fba, Fructose-bisphosphate aldolase class 2, Haloferax volcanii

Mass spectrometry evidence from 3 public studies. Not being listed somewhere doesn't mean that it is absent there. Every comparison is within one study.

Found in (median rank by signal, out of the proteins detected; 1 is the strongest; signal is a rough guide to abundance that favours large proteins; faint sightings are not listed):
cultured cells  rank 410 of 2100 (2 studies, 200 to 630)

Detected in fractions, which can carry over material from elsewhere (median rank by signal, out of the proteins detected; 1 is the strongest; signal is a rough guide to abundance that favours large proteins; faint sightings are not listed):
cultured cells, soluble fraction  rank 310 of 2200 (1 study)
cultured cells, membranes  rank 610 of 2200 (1 study)